**BTB/POZ and MATH domain-containing protein 4 (BPM4) in Arabidopsis thaliana [Q9SRV1]**

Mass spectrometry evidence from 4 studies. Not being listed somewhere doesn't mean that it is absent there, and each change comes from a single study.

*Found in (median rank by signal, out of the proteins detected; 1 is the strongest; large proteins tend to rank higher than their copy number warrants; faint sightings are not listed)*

embryo [no. 920 of 1900 (1 study)]
seed [no. 4200 of 7800 (1 study)]
root [no. 4900 of 7800 (2 studies, 4500 to 5400)]